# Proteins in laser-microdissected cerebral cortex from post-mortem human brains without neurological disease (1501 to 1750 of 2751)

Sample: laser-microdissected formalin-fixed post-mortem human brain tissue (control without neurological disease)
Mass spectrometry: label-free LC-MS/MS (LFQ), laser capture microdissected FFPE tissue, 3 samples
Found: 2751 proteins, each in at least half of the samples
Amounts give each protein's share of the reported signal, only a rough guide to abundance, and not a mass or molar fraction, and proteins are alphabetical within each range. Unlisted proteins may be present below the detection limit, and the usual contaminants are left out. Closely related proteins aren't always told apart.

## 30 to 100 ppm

| symbol | protein name |
| --- | --- |
| AASDHPPT | L-aminoadipate-semialdehyde dehydrogenase-phosphopantetheinyl transferase |
| ABCB8 | Mitochondrial potassium channel ATP-binding subunit |
| ABHD14B | Putative protein-lysine deacylase ABHD14B |
| ACAA1 | 3-ketoacyl-CoA thiolase, peroxisomal |
| ACACA | Acetyl-CoA carboxylase 1 |
| ACAD8 | Isobutyryl-CoA dehydrogenase, mitochondrial |
| ACADM | Medium-chain specific acyl-CoA dehydrogenase, mitochondrial |
| ACSF3 | Malonate--CoA ligase ACSF3, mitochondrial |
| ACTR10 | Actin-related protein 10 |
| ACYP1 | Acylphosphatase-1 |
| ADAM22 | Disintegrin and metalloproteinase domain-containing protein 22 |
| AGK | Acylglycerol kinase, mitochondrial |
| AGPAT1 | 1-acyl-sn-glycerol-3-phosphate acyltransferase alpha |
| AGRN | Agrin |
| AHNAK | Neuroblast differentiation-associated protein AHNAK |
| AIP | AH receptor-interacting protein |
| ALDH1A1 | Aldehyde dehydrogenase 1A1 |
| ANKFY1 | Rabankyrin-5 |
| AP1G1 | AP-1 complex subunit gamma-1 |
| APOA1 | Apolipoprotein A-I |
| APPL1 | DCC-interacting protein 13-alpha |
| ARFGEF3 | Brefeldin A-inhibited guanine nucleotide-exchange protein 3 |
| ARHGAP44 | Rho GTPase-activating protein 44 |
| ATAT1 | Alpha-tubulin N-acetyltransferase 1 |
| ATP9A | Probable phospholipid-transporting ATPase IIA |
| BAG6 | Large proline-rich protein BAG6 |
| BLMH | Bleomycin hydrolase |
| BOLA2 | BolA-like protein 2 |
| BPHL | Serine hydrolase BPHL |
| BRAF/ARAF/RAF1 | Serine/threonine-protein kinase B-raf |
| BSCL2 | Seipin |
| C11orf68 | UPF0696 protein C11orf68 |
| CA4 | Carbonic anhydrase 4 |
| CAB39 | Calcium-binding protein 39 |
| CACNB4 | Voltage-dependent L-type calcium channel subunit beta-4 |
| CACNG8 | Voltage-dependent calcium channel gamma-8 subunit |
| CAMK4 | Calcium/calmodulin-dependent protein kinase type IV |
| CAMKK2 | Calcium/calmodulin-dependent protein kinase kinase 2 |
| CARS1 | Cysteine--tRNA ligase, cytoplasmic |
| CAST | Calpastatin |
| CCNY | Cyclin-Y |
| CDC42BPB | Serine/threonine-protein kinase MRCK beta |
| CHMP2A | Charged multivesicular body protein 2a |
| CHMP5 | Charged multivesicular body protein 5 |
| CHN1 | N-chimaerin |
| CKAP5 | Cytoskeleton-associated protein 5 |
| CLASP2 | CLIP-associating protein 2 |
| CLIP2 | CAP-Gly domain-containing linker protein 2 |
| CMBL | Carboxymethylenebutenolidase homolog |
| COPS2 | COP9 signalosome complex subunit 2 |
| COPS3 | COP9 signalosome complex subunit 3 |
| COPS5 | COP9 signalosome complex subunit 5 |
| COPS7A | COP9 signalosome complex subunit 7a |
| COQ6 | Ubiquinone biosynthesis monooxygenase COQ6, mitochondrial |
| CSNK2B | Casein kinase II subunit beta |
| CTPS2 | CTP synthase 2 |
| CUL5 | Cullin-5 |
| CYRIA | CYFIP-related Rac1 interactor A |
| CYTH3/CYTH2/CYTH1 | Cytohesin-3 |
| DDAH2 | Putative hydrolase DDAH2 |
| DES | Desmin |
| DGKB | Diacylglycerol kinase beta |
| DKK3 | Dickkopf-related protein 3 |
| DLG3 | Disks large homolog 3 |
| DNAJA3 | DnaJ homolog subfamily A member 3, mitochondrial |
| DNPEP | Aspartyl aminopeptidase |
| DST | Dystonin |
| ECHDC1 | Ethylmalonyl-CoA decarboxylase |
| EFR3B | Protein EFR3 homolog B |
| EIF3A | Eukaryotic translation initiation factor 3 subunit A |
| EIF3C/EIF3CL | Eukaryotic translation initiation factor 3 subunit C |
| EMD | Emerin |
| EPHB6 | Ephrin type-B receptor 6 |
| ERH | Enhancer of rudimentary homolog |
| ERLIN2 | Erlin-2 |
| ERMN | Ermin |
| ESYT2 | Extended synaptotagmin-2 |
| EXOC2 | Exocyst complex component 2 |
| FBXL16 | F-box/LRR-repeat protein 16 |
| FDXR | NADPH:adrenodoxin oxidoreductase, mitochondrial |
| FECH | Ferrochelatase, mitochondrial |
| FKBP3 | Peptidyl-prolyl cis-trans isomerase FKBP3 |
| FMNL2 | Formin-like protein 2 |
| FSD1 | Fibronectin type III and SPRY domain-containing protein 1 |
| GABARAPL1/GABARAP | Gamma-aminobutyric acid receptor-associated protein-like 1 |
| GABBR1 | Gamma-aminobutyric acid type B receptor subunit 1 |
| GABRB3 | Gamma-aminobutyric acid receptor subunit beta-3 |
| GAD2 | Glutamate decarboxylase 2 |
| GCLC | Glutamate--cysteine ligase catalytic subunit |
| GGCT | Gamma-glutamylcyclotransferase |
| GGT7 | Glutathione hydrolase 7 |
| GLUD2 | Glutamate dehydrogenase 2, mitochondrial |
| GMPS | GMP synthase [glutamine-hydrolyzing] |
| GNA13 | Guanine nucleotide-binding protein subunit alpha-13 |
| GNAI3 | Guanine nucleotide-binding protein G(i) subunit alpha-3 |
| GNB4 | Guanine nucleotide-binding protein subunit beta-4 |
| GPC1 | Glypican-1 |
| GPRC5B | G-protein coupled receptor family C group 5 member B |
| GSPT1/GSPT2 | Eukaryotic peptide chain release factor GTP-binding subunit ERF3A |
| GSTK1 | Glutathione S-transferase kappa 1 |
| GUCY1A2 | Guanylate cyclase soluble subunit alpha-2 |
| GYG1 | Glycogenin-1 |
| H1-5 | Histone H1.5 |
| HDHD3 | Haloacid dehalogenase-like hydrolase domain-containing protein 3 |
| HNRNPA0 | Heterogeneous nuclear ribonucleoprotein A0 |
| HNRNPDL | Heterogeneous nuclear ribonucleoprotein D-like |
| HNRNPUL2 | Heterogeneous nuclear ribonucleoprotein U-like protein 2 |
| HPCAL1 | Hippocalcin-like protein 1 |
| HPCAL4 | Hippocalcin-like protein 4 |
| HSD17B12 | Very-long-chain 3-oxoacyl-CoA reductase |
| HSDL1 | Inactive hydroxysteroid dehydrogenase-like protein 1 |
| HTRA2 | Serine protease HTRA2, mitochondrial |
| HUWE1 | E3 ubiquitin-protein ligase HUWE1 |
| IDH1 | Isocitrate dehydrogenase [NADP] cytoplasmic |
| IGBP1 | Immunoglobulin-binding protein 1 |
| IGHG3 | Immunoglobulin heavy constant gamma 3 |
| IGLC3/IGLC2/IGLC6/… | Immunoglobulin lambda constant 3 |
| ILF3 | Interleukin enhancer-binding factor 3 |
| IQSEC2 | IQ motif and SEC7 domain-containing protein 2 |
| ISOC1 | Isochorismatase domain-containing protein 1 |
| IST1 | IST1 homolog |
| ITPKA | Inositol-trisphosphate 3-kinase A |
| JAM3 | Junctional adhesion molecule C |
| KARS1 | Lysine--tRNA ligase |
| KYAT3 | Kynurenine--oxoglutarate transaminase 3 |
| LAMC1 | Laminin subunit gamma-1 |
| LAMP1 | Lysosome-associated membrane glycoprotein 1 |
| LARP1 | La-related protein 1 |
| LCMT1 | Leucine carboxyl methyltransferase 1 |
| LIN7B | Protein lin-7 homolog B |
| LMNB1 | Lamin-B1 |
| LNPK | Endoplasmic reticulum junction formation protein lunapark |
| LSM3 | U6 snRNA-associated Sm-like protein LSm3 |
| MAPK8IP3 | C-Jun-amino-terminal kinase-interacting protein 3 |
| MAPRE1 | Microtubule-associated protein RP/EB family member 1 |
| MARK2 | Serine/threonine-protein kinase MARK2 |
| MBOAT7 | Membrane-bound acylglycerophosphatidylinositol O-acyltransferase MBOAT7 |
| MCCC1 | Methylcrotonoyl-CoA carboxylase subunit alpha, mitochondrial |
| MICOS10 | MICOS complex subunit MIC10 |
| MMAB | Corrinoid adenosyltransferase MMAB |
| MPC2 | Mitochondrial pyruvate carrier 2 |
| MTAP | S-methyl-5'-thioadenosine phosphorylase |
| MVD | Diphosphomevalonate decarboxylase |
| MYO18A | Unconventional myosin-XVIIIa |
| NAGK | N-acetyl-D-glucosamine kinase |
| NAMPT | Nicotinamide phosphoribosyltransferase |
| NANS | N-acetylneuraminate-9-phosphate synthase |
| NAP1L1 | Nucleosome assembly protein 1-like 1 |
| NEBL | Nebulette |
| NHERF2 | Na(+)/H(+) exchange regulatory cofactor NHE-RF2 |
| NIT2 | Omega-amidase NIT2 |
| NMT1 | Glycylpeptide N-tetradecanoyltransferase 1 |
| NPTX2 | Neuronal pentraxin-2 |
| NQO1 | NAD(P)H dehydrogenase [quinone] 1 |
| NRBP2 | Nuclear receptor-binding protein 2 |
| OSBPL8 | Oxysterol-binding protein-related protein 8 |
| PACSIN2 | Protein kinase C and casein kinase substrate in neurons protein 2 |
| PALM2AKAP2 | PALM2-AKAP2 fusion protein |
| PBXIP1 | Pre-B-cell leukemia transcription factor-interacting protein 1 |
| PCYT2 | Ethanolamine-phosphate cytidylyltransferase |
| PDE1B | Dual specificity calcium/calmodulin-dependent 3',5'-cyclic nucleotide phosphodiesterase 1B |
| PEF1 | Peflin |
| PGM3 | Phosphoacetylglucosamine mutase |
| PIP4K2C | Phosphatidylinositol 5-phosphate 4-kinase type-2 gamma |
| PITRM1 | Presequence protease, mitochondrial |
| PLCD1 | 1-phosphatidylinositol 4,5-bisphosphate phosphodiesterase delta-1 |
| PLCD3 | 1-phosphatidylinositol 4,5-bisphosphate phosphodiesterase delta-3 |
| PMVK | Phosphomevalonate kinase |
| PON2 | Serum paraoxonase/arylesterase 2 |
| POR | NADPH--cytochrome P450 reductase |
| PPP1CA | Serine/threonine-protein phosphatase PP1-alpha catalytic subunit |
| PPP1R1B | Protein phosphatase 1 regulatory subunit 1B |
| PRKACA | cAMP-dependent protein kinase catalytic subunit alpha |
| PRKCSH | Glucosidase 2 subunit beta |
| PRMT5 | Protein arginine N-methyltransferase 5 |
| PRPF19 | Pre-mRNA-processing factor 19 |
| PRPSAP1 | Phosphoribosyl pyrophosphate synthase-associated protein 1 |
| PRRT3 | Proline-rich transmembrane protein 3 |
| PRUNE2 | Protein prune homolog 2 |
| PSMB2 | Proteasome subunit beta type-2 |
| PSMD8 | 26S proteasome non-ATPase regulatory subunit 8 |
| PTK2B | Protein-tyrosine kinase 2-beta |
| PTPRD | Receptor-type tyrosine-protein phosphatase delta |
| RAB12 | Ras-related protein Rab-12 |
| RAB23 | Ras-related protein Rab-23 |
| RAB2B | Ras-related protein Rab-2B |
| RAB3GAP1 | Rab3 GTPase-activating protein catalytic subunit |
| RAB3GAP2 | Rab3 GTPase-activating protein non-catalytic subunit |
| RAB4B | Ras-related protein Rab-4B |
| RAC3 | Ras-related C3 botulinum toxin substrate 3 |
| RALB | Ras-related protein Ral-B |
| RAPGEF2 | Rap guanine nucleotide exchange factor 2 |
| RBM14 | RNA-binding protein 14 |
| RDH14 | Retinol dehydrogenase 14 |
| RPL17 | Large ribosomal subunit protein uL22 |
| RPLP2 | Large ribosomal subunit protein P2 |
| RPN1 | Dolichyl-diphosphooligosaccharide--protein glycosyltransferase subunit 1 |
| RTCA | RNA 3'-terminal phosphate cyclase |
| RTN4RL2 | Reticulon-4 receptor-like 2 |
| S100A8 | Protein S100-A8 |
| SAR1A | Small COPII coat GTPase SAR1A |
| SARS2 | Serine--tRNA ligase, mitochondrial |
| SCAMP5 | Secretory carrier-associated membrane protein 5 |
| SEC14L2 | SEC14-like protein 2 |
| SEC23A | Protein transport protein Sec23A |
| SEC24C | Protein transport protein Sec24C |
| SEC31A | Protein transport protein Sec31A |
| SET/SETSIP | Protein SET |
| SH2D5 | SH2 domain-containing protein 5 |
| SHANK2 | SH3 and multiple ankyrin repeat domains protein 2 |
| SLC12A2 | Solute carrier family 12 member 2 |
| SLC25A25 | Mitochondrial adenyl nucleotide antiporter SLC25A25 |
| SLC25A46 | Mitochondrial outer membrane protein SLC25A46 |
| SLC2A1 | Solute carrier family 2, facilitated glucose transporter member 1 |
| SLC44A2 | Choline transporter-like protein 2 |
| SLC4A1 | Band 3 anion transport protein |
| SLC4A10 | Sodium-driven chloride bicarbonate exchanger |
| SLC6A1 | Sodium- and chloride-dependent GABA transporter 1 |
| SMAP2 | Stromal membrane-associated protein 2 |
| SNRPN/SNRPB | Small nuclear ribonucleoprotein-associated protein N |
| SNTB1 | Beta-1-syntrophin |
| SNX1 | Sorting nexin-1 |
| SNX2 | Sorting nexin-2 |
| SNX27 | Sorting nexin-27 |
| SRM | Spermidine synthase |
| STAM/STAM2 | Signal transducing adapter molecule 1 |
| STAT1 | Signal transducer and activator of transcription 1-alpha/beta |
| STK32C | Serine/threonine-protein kinase 32C |
| STRN | Striatin |
| SUOX | Sulfite oxidase, mitochondrial |
| SYNCRIP | Heterogeneous nuclear ribonucleoprotein Q |
| TBC1D10B | TBC1 domain family member 10B |
| TMEM205 | Transmembrane protein 205 |
| TMEM33 | Transmembrane protein 33 |
| TMX3 | Protein disulfide-isomerase TMX3 |
| TNPO1 | Transportin-1 |
| TPD52L2 | Tumor protein D54 |
| TRIO | Triple functional domain protein |
| TST | Thiosulfate sulfurtransferase |
| TTC1 | Tetratricopeptide repeat protein 1 |
| UFC1 | Ubiquitin-fold modifier-conjugating enzyme 1 |
| UFD1 | Ubiquitin recognition factor in ER-associated degradation protein 1 |
| USP7 | Ubiquitin carboxyl-terminal hydrolase 7 |
| VCL | Vinculin |
| VCPIP1 | Deubiquitinating protein VCPIP1 |
| VPS45 | Vacuolar protein sorting-associated protein 45 |
| VPS51 | Vacuolar protein sorting-associated protein 51 homolog |
| WASL | Actin nucleation-promoting factor WASL |
| WDR44 | WD repeat-containing protein 44 |
| YARS1 | Tyrosine--tRNA ligase, cytoplasmic |